NUP155 Nucleoporin 155, Chlorocebus sabaeus [A0A0D9RWQ4]

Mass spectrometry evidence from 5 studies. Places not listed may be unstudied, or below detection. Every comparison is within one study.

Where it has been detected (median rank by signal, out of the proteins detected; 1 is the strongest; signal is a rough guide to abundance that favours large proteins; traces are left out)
* Vero E6 cells | #340 of 5100 (2 studies, 290 to 380)
* Vero E6 cells (Chlorocebus sabaeus with Severe acute respiratory syndrome coronavirus 2) | #750 of 4300 (4 studies, 340 to 1300)
* COS-7 cells | #1600 of 7900 (1 study)